**Rattus norvegicus Gmfb – Glia maturation factor beta**

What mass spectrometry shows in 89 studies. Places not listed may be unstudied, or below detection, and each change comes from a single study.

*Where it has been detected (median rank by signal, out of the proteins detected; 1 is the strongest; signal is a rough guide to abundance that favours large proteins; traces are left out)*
* cerebral cortex	no. 230 of 3900 (1 study)
* spermatids	no. 500 of 4200 (1 study)
* hippocampus	no. 560 of 4200 (10 studies, middle half 450 to 720)
* spermatocytes	no. 580 of 4300 (1 study)
* glomerulus	no. 690 of 6200 (1 study)
* spinal cord	no. 730 of 5500 (4 studies, 450 to 1100)
* cerebellum molecular layer	no. 700 of 5100 (1 study)
* oligodendrocyte precursor cells	no. 580 of 3400 (1 study)
* neocortex	no. 570 of 3300 (1 study)
* lateral septum	no. 610 of 3800 (1 study)
* cerebellar white matter	no. 720 of 4900 (1 study)
* brain	no. 590 of 3200 (9 studies, middle half 550 to 770)
* lung	no. 740 of 5100 (3 studies, 730 to 1100)
* PC12 cells	no. 640 of 3600 (3 studies, 380 to 1200)
* nucleus accumbens	no. 840 of 5900 (2 studies, 510 to 1200)
* Sertoli cells	no. 770 of 4400 (1 study)
* kidney tubules	no. 970 of 5900 (1 study)
* medial amygdala	no. 860 of 4500 (1 study)
* cortical neurons	no. 750 of 3300 (2 studies, 500 to 1000)
* cultured neuronal cells	no. 1100 of 6300 (1 study)
* cardiomyocytes	no. 900 of 4000 (3 studies, 730 to 2800)
* visual cortex	no. 630 of 1900 (1 study)
* cardiac fibroblasts	no. 770 of 2800 (1 study)
* spleen	no. 760 of 2600 (1 study)
* INS-1 832/13 cells	no. 880 of 3200 (1 study)
* astrocytes	no. 730 of 2200 (2 studies, 420 to 1000)
* NR8383 cells	no. 1000 of 3700 (2 studies, 700 to 1300)
* testis	no. 920 of 3000 (4 studies, 680 to 1100)
* frontal cortex	no. 1300 of 5800 (2 studies, 970 to 1700)
* ovary	no. 860 of 2400 (1 study)
* heart	no. 1200 of 4300 (8 studies, middle half 1100 to 1600)
* right atrium	no. 1400 of 5700 (1 study)
* spinal dorsal horn	no. 760 of 1700 (1 study)
* NR8383 macrophages	no. 670 of 1300 (1 study)
* INS-1E cells	no. 1500 of 6300 (2 studies, 1400 to 1600)
* left atrium	no. 1400 of 5600 (1 study)
* kidney	no. 1200 of 4000 (6 studies, 1000 to 1600)
* INS-1 cells	no. 1400 of 5000 (1 study)
* right ventricle	no. 1500 of 5300 (1 study)
* RCS cells	no. 1200 of 3400 (1 study)
* C6 cells	no. 790 of 1300 (1 study)
* left ventricle	no. 1600 of 5400 (1 study)
* liver	no. 1300 of 3300 (11 studies, middle half 1200 to 1600)
* medial prefrontal cortex	no. 1500 of 4500 (1 study)
* urine	no. 1000 of 1900 (1 study)
* neurointermediate lobe of pituitary	no. 2100 of 7400 (2 studies, 1800 to 2300)
* trigeminal ganglion	no. 1700 of 4800 (1 study)
* colon	no. 1200 of 1800 (1 study)
* heart primordium	no. 2400 of 7200 (1 study)
* heart ventricle	no. 1300 of 2100 (1 study)
* primitive heart tube	no. 2400 of 7100 (1 study)
* heart left ventricle	no. 1800 of 3300 (4 studies, 1200 to 1900)
* thymus	no. 2000 of 3800 (1 study)
* atrial cardiomyocytes	no. 2200 of 4400 (1 study)
* bone marrow mesenchymal stromal cells	no. 2900 of 7300 (1 study)
* skeletal muscle	no. 2100 of 3400 (1 study)
* submandibular gland	no. 2800 of 4700 (1 study)

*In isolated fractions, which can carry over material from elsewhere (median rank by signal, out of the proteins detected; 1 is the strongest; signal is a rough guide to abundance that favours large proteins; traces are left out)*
* PC12 cells, culture medium	no. 220 of 1200 (1 study)
* INS-1E cells, cytoplasm	no. 650 of 6800 (1 study)
* hippocampus, synaptoneurosomes	no. 650 of 3800 (1 study)
* striatum, membranes	no. 580 of 2400 (1 study)
* frontal cortex, synaptosomes	no. 1900 of 6700 (1 study)

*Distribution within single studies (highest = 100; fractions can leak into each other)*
* brain 100, testis 50, lung 48, spleen 40, down to skeletal muscle 9
* testis 100, lung 94, kidney 64, skeletal muscle 34
* fractions of INS-1E cells: cytoplasm 100, whole 28, nucleus 10, membranes 1

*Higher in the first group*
* 7-day myotubes vs undifferentiated myoblasts — membrane-enriched fraction of rat L6 myoblast cell line differentiated into myotubes — 1.5x (n=3)

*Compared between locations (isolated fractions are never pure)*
* brain vs liver — Rattus norvegicus — 2.7x higher (n=3)
* C6 glioma cells vs astrocytes — Rattus norvegicus — 1.6x lower (n=11)
* cytoplasm vs total lysate — Rattus norvegicus INS-1E cells — 2.4x higher (n=3)
* membrane fraction vs total lysate — Rattus norvegicus INS-1E cells — 25x lower (n=3)
* nucleus vs total lysate — Rattus norvegicus INS-1E cells — 3.1x lower (n=3)
* liver vs brain — Rattus norvegicus — 5.2x lower (n=8, technical repeats)
* skeletal muscle vs heart — Rattus norvegicus — 2.1x lower (n=8, technical repeats)
* leg muscle vs kidney — Rattus norvegicus — 1.7x lower (n=4)
* testis vs liver, both fresh frozen — Rattus norvegicus — 2.8x higher (n=4)
* testis vs kidney — Rattus norvegicus — 1.6x higher (n=4)
* testis vs liver — Rattus norvegicus — 2x higher (n=3)